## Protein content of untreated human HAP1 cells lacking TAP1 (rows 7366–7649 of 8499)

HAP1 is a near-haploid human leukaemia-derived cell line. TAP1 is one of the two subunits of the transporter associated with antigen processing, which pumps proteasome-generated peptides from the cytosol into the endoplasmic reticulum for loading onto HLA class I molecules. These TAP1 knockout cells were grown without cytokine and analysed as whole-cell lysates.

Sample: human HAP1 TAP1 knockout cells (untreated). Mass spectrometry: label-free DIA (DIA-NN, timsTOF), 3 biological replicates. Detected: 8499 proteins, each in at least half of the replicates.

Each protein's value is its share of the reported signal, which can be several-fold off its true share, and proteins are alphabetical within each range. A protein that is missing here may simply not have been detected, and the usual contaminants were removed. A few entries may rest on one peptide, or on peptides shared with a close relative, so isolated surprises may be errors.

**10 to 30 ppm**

| Gene name | Name |
| --- | --- |
| ADAMTS2 | A disintegrin and metalloproteinase with thrombospondin motifs 2 |
| ADCY6 | Adenylate cyclase type 6 |
| ADCY7 | Adenylate cyclase type 7 |
| AFF1 | AF4/FMR2 family member 1 |
| AGPAT4 | 1-acyl-sn-glycerol-3-phosphate acyltransferase delta |
| ANAPC11 | Anaphase-promoting complex subunit 11 |
| ASB14 | Ankyrin repeat and SOCS box protein 14 |
| ATF7 | Cyclic AMP-dependent transcription factor ATF-7 |
| ATG12 | Ubiquitin-like protein ATG12 |
| ATP11B | Phospholipid-transporting ATPase IF |
| ATP13A2 | Polyamine-transporting ATPase 13A2 |
| AXIN1 | Axin-1 |
| BORCS7 | BLOC-1-related complex subunit 7 |
| BST1 | ADP-ribosyl cyclase/cyclic ADP-ribose hydrolase 2 |
| C1orf159 | Uncharacterized protein C1orf159 |
| C2CD3 | C2 domain-containing protein 3 |
| C6orf120 | UPF0669 protein C6orf120 |
| CALCOCO1 | Calcium-binding and coiled-coil domain-containing protein 1 |
| CAMKMT | Calmodulin-lysine N-methyltransferase |
| CCDC28A | Coiled-coil domain-containing protein 28A |
| CDH1 | Cadherin-1 |
| CENPN | Centromere protein N |
| CHD6 | Chromodomain-helicase-DNA-binding protein 6 |
| CHST3 | Carbohydrate sulfotransferase 3 |
| CLDN7 | Claudin-7 |
| CLMN | Calmin |
| CLN3 | Battenin |
| CLSTN1 | Calsyntenin-1 |
| CRTC2 | CREB-regulated transcription coactivator 2 |
| CRYBG3 | Very large A-kinase anchor protein |
| CT45A8/CT45A9/CT45A2/… | Cancer/testis antigen family 45 member A8 |
| CYLD | Ubiquitin carboxyl-terminal hydrolase CYLD |
| DCBLD2 | Discoidin, CUB and LCCL domain-containing protein 2 |
| DET1 | DET1 homolog |
| DLX6 | Homeobox protein DLX-6 |
| DMAC2L | ATP synthase subunit s, mitochondrial |
| DMPK | Myotonin-protein kinase |
| DPP10 | Inactive dipeptidyl peptidase 10 |
| E4F1 | Transcription factor E4F1 |
| EDEM2 | ER degradation-enhancing alpha-mannosidase-like protein 2 |
| EFS | Embryonal Fyn-associated substrate |
| EGFL7 | Epidermal growth factor-like protein 7 |
| EHD2 | EH domain-containing protein 2 |
| EIF2S3B | Eukaryotic translation initiation factor 2 subunit 3B |
| ENKD1 | Enkurin domain-containing protein 1 |
| FEM1A | Protein fem-1 homolog A |
| FEZ1 | Fasciculation and elongation protein zeta-1 |
| FGFR4 | Fibroblast growth factor receptor 4 |
| G2E3 | G2/M phase-specific E3 ubiquitin-protein ligase |
| GGACT | Gamma-glutamylaminecyclotransferase |
| GON4L | GON-4-like protein |
| GPC2 | Glypican-2 |
| GRAMD4 | GRAM domain-containing protein 4 |
| GRK3 | G protein-coupled receptor kinase 3 |
| HACD1 | Very-long-chain (3R)-3-hydroxyacyl-CoA dehydratase 1 |
| HS6ST2 | Heparan-sulfate 6-O-sulfotransferase 2 |
| IFITM1 | Interferon-induced transmembrane protein 1 |
| IFT46 | Intraflagellar transport protein 46 homolog |
| IFT57 | Intraflagellar transport protein 57 homolog |
| IFT70B | Intraflagellar transport protein 70B |
| IL1RAP | Interleukin-1 receptor accessory protein |
| ING2 | Inhibitor of growth protein 2 |
| INIP | SOSS complex subunit C |
| IPP | Actin-binding protein IPP |
| IRAK4 | Interleukin-1 receptor-associated kinase 4 |
| IRX5 | Iroquois-class homeodomain protein IRX-5 |
| ITGA7 | Integrin alpha-7 |
| ITGB3BP | Centromere protein R |
| JADE2 | E3 ubiquitin-protein ligase Jade-2 |
| KCTD2 | BTB/POZ domain-containing protein KCTD2 |
| KDELR3 | ER lumen protein-retaining receptor 3 |
| KIAA1586 | E3 SUMO-protein ligase KIAA1586 |
| KLHL5 | Kelch-like protein 5 |
| KMT5A | N-lysine methyltransferase KMT5A |
| LARGE1 | Xylosyl- and glucuronyltransferase LARGE1 |
| LHX2 | LIM/homeobox protein Lhx2 |
| LRRN1 | Leucine-rich repeat neuronal protein 1 |
| LTO1 | Protein LTO1 homolog |
| MCM8 | DNA helicase MCM8 |
| MDM4 | Protein Mdm4 |
| MICOS13 | MICOS complex subunit MIC13 |
| MLXIP | MLX-interacting protein |
| MNX1 | Motor neuron and pancreas homeobox protein 1 |
| MPHOSPH9 | M-phase phosphoprotein 9 |
| MPLKIP | M-phase-specific PLK1-interacting protein |
| MRPL33 | Large ribosomal subunit protein bL33m |
| MRPS14 | Small ribosomal subunit protein uS14m |
| MUS81 | Structure-specific endonuclease subunit MUS81 |
| NACAD | NAC-alpha domain-containing protein 1 |
| NBPF9 | NBPF family member NBPF9 |
| NCOA4 | Nuclear receptor coactivator 4 |
| NDRG1 | Protein NDRG1 |
| NDUFV3 | NADH dehydrogenase [ubiquinone] flavoprotein 3, mitochondrial |
| NEIL1 | Endonuclease 8-like 1 |
| NEK3 | Serine/threonine-protein kinase Nek3 |
| NFE2L1 | Endoplasmic reticulum membrane sensor NFE2L1 |
| NFKBIL1 | NF-kappa-B inhibitor-like protein 1 |
| NLRC5 | Protein NLRC5 |
| NR5A2 | Nuclear receptor subfamily 5 group A member 2 |
| NRBP2 | Nuclear receptor-binding protein 2 |
| NYNRIN | Protein NYNRIN |
| P2RX4 | P2X purinoceptor 4 |
| PBX3 | Pre-B-cell leukemia transcription factor 3 |
| PCDH1 | Protocadherin-1 |
| PHF21A | PHD finger protein 21A |
| PIGM | GPI alpha-1,4-mannosyltransferase I, catalytic subunit |
| POLI | DNA polymerase iota |
| POLL | DNA polymerase lambda |
| POLR1H | DNA-directed RNA polymerase I subunit RPA12 |
| PRKAR1B | cAMP-dependent protein kinase type I-beta regulatory subunit |
| RAB42 | Ras-related protein Rab-42 |
| RAD51AP1 | RAD51-associated protein 1 |
| RAP1GAP | Rap1 GTPase-activating protein 1 |
| RBKS | Ribokinase |
| RBL1 | Retinoblastoma-like protein 1 |
| RESF1 | Retroelement silencing factor 1 |
| RHOC | Rho-related GTP-binding protein RhoC |
| RILPL2 | RILP-like protein 2 |
| RNASEL | 2-5A-dependent ribonuclease |
| RNF13 | E3 ubiquitin-protein ligase RNF13 |
| RNFT2 | E3 ubiquitin-protein ligase RNFT2 |
| RPUSD4 | Pseudouridylate synthase RPUSD4, mitochondrial |
| S100A14 | Protein S100-A14 |
| SAMD4A | Protein Smaug homolog 1 |
| SAMTOR | S-adenosylmethionine sensor upstream of mTORC1 |
| SDC4 | Syndecan-4 |
| SETD1B | Histone-lysine N-methyltransferase SETD1B |
| SGSM3 | Small G protein signaling modulator 3 |
| SH3BP5L | SH3 domain-binding protein 5-like |
| SHARPIN | Sharpin |
| SIRT7 | NAD-dependent protein deacetylase sirtuin-7 |
| SLC25A39 | Mitochondrial glutathione transporter SLC25A39 |
| SLC27A6 | Long-chain fatty acid transport protein 6 |
| SLC29A3 | Equilibrative nucleoside transporter 3 |
| SLC2A4RG | SLC2A4 regulator |
| SLC30A5 | Proton-coupled zinc antiporter SLC30A5 |
| SLC30A6 | Zinc transporter 6 |
| SNX13 | Sorting nexin-13 |
| SOCS2 | Suppressor of cytokine signaling 2 |
| SORBS1 | Sorbin and SH3 domain-containing protein 1 |
| STN1 | CST complex subunit STN1 |
| STON2 | Stonin-2 |
| TADA1 | Transcriptional adapter 1 |
| TATDN2 | 3'-5' RNA nuclease TATDN2 |
| TBC1D25 | TBC1 domain family member 25 |
| TCEA2 | Transcription elongation factor A protein 2 |
| TCF4 | Transcription factor 4 |
| TCP11L1 | T-complex protein 11-like protein 1 |
| TERF1 | Telomeric repeat-binding factor 1 |
| TIGD1 | Tigger transposable element-derived protein 1 |
| TINF2 | TERF1-interacting nuclear factor 2 |
| TMEM126B | Complex I assembly factor TMEM126B, mitochondrial |
| TNFAIP8L1 | Tumor necrosis factor alpha-induced protein 8-like protein 1 |
| TP73 | Tumor protein p73 |
| TSC1 | Hamartin |
| TSPYL4 | Testis-specific Y-encoded-like protein 4 |
| TTC17 | Tetratricopeptide repeat protein 17 |
| TTC8 | Tetratricopeptide repeat protein 8 |
| TUB | Tubby protein homolog |
| UMAD1 | UBAP1-MVB12-associated (UMA)-domain containing protein 1 |
| USP33 | Ubiquitin carboxyl-terminal hydrolase 33 |
| USP6NL | USP6 N-terminal-like protein |
| ZC3H6 | Zinc finger CCCH domain-containing protein 6 |
| ZCCHC14 | Zinc finger CCHC domain-containing protein 14 |
| ZDHHC12 | Palmitoyltransferase ZDHHC12 |
| ZHX3 | Zinc fingers and homeoboxes protein 3 |
| ZKSCAN8 | Zinc finger protein with KRAB and SCAN domains 8 |
| ZNF142 | Zinc finger protein 142 |
| ZNF277 | Zinc finger protein 277 |
| ZNF646 | Zinc finger protein 646 |
| ZNF654 | Zinc finger protein 654 |
| ZNF664 | Zinc finger protein 664 |
| ZUP1 | Zinc finger-containing ubiquitin peptidase 1 |

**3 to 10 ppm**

| Gene name | Description |
| --- | --- |
| ACTR3B | Actin-related protein 3B |
| ADPRH | ADP-ribosylhydrolase ARH1 |
| AP5Z1 | AP-5 complex subunit zeta-1 |
| AREL1 | Apoptosis-resistant E3 ubiquitin protein ligase 1 |
| ARHGAP12 | Rho GTPase-activating protein 12 |
| ATP2B2 | Plasma membrane calcium-transporting ATPase 2 |
| B4GALT5 | Beta-1,4-galactosyltransferase 5 |
| BBS1 | BBSome complex member BBS1 |
| BBS2 | BBSome complex member BBS2 |
| BLOC1S5 | Biogenesis of lysosome-related organelles complex 1 subunit 5 |
| C16orf87 | UPF0547 protein C16orf87 |
| CCM2 | Cerebral cavernous malformations 2 protein |
| CEBPG | CCAAT/enhancer-binding protein gamma |
| CERCAM | Inactive glycosyltransferase 25 family member 3 |
| CHCHD7 | Coiled-coil-helix-coiled-coil-helix domain-containing protein 7 |
| CNNM2 | Metal transporter CNNM2 |
| CNTRL | Centriolin |
| CPTP | Ceramide-1-phosphate transfer protein |
| CRACR2A | EF-hand calcium-binding domain-containing protein 4B |
| CYREN | Cell cycle regulator of non-homologous end joining |
| DCBLD1 | Discoidin, CUB and LCCL domain-containing protein 1 |
| DCLK2 | Serine/threonine-protein kinase DCLK2 |
| DENND2B | DENN domain-containing protein 2B |
| DGKH | Diacylglycerol kinase eta |
| DOLPP1 | Dolichyldiphosphatase 1 |
| DOP1A | Protein DOP1A |
| DYNLT2B | Dynein light chain Tctex-type protein 2B |
| ENTPD5 | Nucleoside diphosphate phosphatase ENTPD5 |
| EPB41L4B | Band 4.1-like protein 4B |
| EPHA3 | Ephrin type-A receptor 3 |
| EPN3 | Epsin-3 |
| FAM110B | Protein FAM110B |
| FAM135A | Protein FAM135A |
| FANCA | Fanconi anemia group A protein |
| FANCE | Fanconi anemia group E protein |
| FUT11 | GDP-fucose protein O-fucosyltransferase 4 |
| GPM6B | Neuronal membrane glycoprotein M6-b |
| IFT52 | Intraflagellar transport protein 52 homolog |
| JARID2 | Protein Jumonji |
| JMJD7 | Bifunctional peptidase and (3S)-lysyl hydroxylase JMJD7 |
| KCTD18 | BTB/POZ domain-containing protein KCTD18 |
| KMT5B | Histone-lysine N-methyltransferase KMT5B |
| L1CAM | Neural cell adhesion molecule L1 |
| LPIN2 | Phosphatidate phosphatase LPIN2 |
| LRIF1 | Ligand-dependent nuclear receptor-interacting factor 1 |
| LYSMD3 | LysM and putative peptidoglycan-binding domain-containing protein 3 |
| MED9 | Mediator of RNA polymerase II transcription subunit 9 |
| MELTF | Melanotransferrin |
| MXRA7 | Matrix-remodeling-associated protein 7 |
| MYO5C | Unconventional myosin-Vc |
| NABP1 | SOSS complex subunit B2 |
| NGEF | Ephexin-1 |
| NMI | N-myc-interactor |
| OAS2 | 2'-5'-oligoadenylate synthase 2 |
| PGAP1 | GPI inositol-deacylase |
| PIP4P2 | Type 2 phosphatidylinositol 4,5-bisphosphate 4-phosphatase |
| PLEKHJ1 | Pleckstrin homology domain-containing family J member 1 |
| PLSCR3 | Phospholipid scramblase 3 |
| PMS2P11 | Putative postmeiotic segregation increased 2-like protein 11 |
| PPP1R13B | Apoptosis-stimulating of p53 protein 1 |
| PPP1R15B | Protein phosphatase 1 regulatory subunit 15B |
| PRIMPOL | DNA-directed primase/polymerase protein |
| PRR14 | Proline-rich protein 14 |
| PSMB10 | Proteasome subunit beta type-10 |
| PTRH1 | Peptidyl-tRNA hydrolase |
| PXYLP1 | 2-phosphoxylose phosphatase 1 |
| RAB22A | Ras-related protein Rab-22A |
| RNF130 | E3 ubiquitin-protein ligase RNF130 |
| RNF168 | E3 ubiquitin-protein ligase RNF168 |
| RPP21 | Ribonuclease P protein subunit p21 |
| RPS6KC1 | Ribosomal protein S6 kinase delta-1 |
| SH3RF1 | E3 ubiquitin-protein ligase SH3RF1 |
| SHB | SH2 domain-containing adapter protein B |
| SIK2 | Serine/threonine-protein kinase SIK2 |
| SLC23A2 | Solute carrier family 23 member 2 |
| SLC25A35 | Solute carrier family 25 member 35 |
| SLC25A52/SLC25A51 | Mitochondrial nicotinamide adenine dinucleotide transporter SLC25A52 |
| SLC30A3 | Probable proton-coupled zinc antiporter SLC30A3 |
| SMC1B | Structural maintenance of chromosomes protein 1B |
| SNAPC5 | snRNA-activating protein complex subunit 5 |
| ST3GAL2 | CMP-N-acetylneuraminate-beta-galactosamide-alpha-2,3-sialyltransferase 2 |
| STAT6 | Signal transducer and activator of transcription 6 |
| SUMF1 | Formylglycine-generating enzyme |
| TBC1D14 | TBC1 domain family member 14 |
| TENT4A | Terminal nucleotidyltransferase 4A |
| TMEM147 | BOS complex subunit TMEM147 |
| TMEM222 | Transmembrane protein 222 |
| TMEM256 | Transmembrane protein 256 |
| TMEM59 | Transmembrane protein 59 |
| TMOD1 | Tropomodulin-1 |
| TMUB2 | Transmembrane and ubiquitin-like domain-containing protein 2 |
| TRAK1 | Trafficking kinesin-binding protein 1 |
| TSPAN15 | Tetraspanin-15 |
| TSTD2 | Thiosulfate sulfurtransferase/rhodanese-like domain-containing protein 2 |
| TYRO3 | Tyrosine-protein kinase receptor TYRO3 |
| UBE2Q2 | Ubiquitin-conjugating enzyme E2 Q2 |
| UBN2 | Ubinuclein-2 |
| UBOX5 | RING finger protein 37 |
| USP30 | Ubiquitin carboxyl-terminal hydrolase 30 |
| UST | Uronyl 2-sulfotransferase |
| VAMP4 | Vesicle-associated membrane protein 4 |
| YIPF1 | Protein YIPF1 |
| ZC4H2 | Zinc finger C4H2 domain-containing protein |
| ZFHX4 | Zinc finger homeobox protein 4 |
| ZFYVE26 | Zinc finger FYVE domain-containing protein 26 |
| ZNF3 | Zinc finger protein 3 |
| ZNF316 | Zinc finger protein 316 |
| ZNF616 | Zinc finger protein 616 |
| ZNF689 | Zinc finger protein 689 |
| ZNF777 | Zinc finger protein 777 |
| ZNF865 | Zinc finger protein 865 |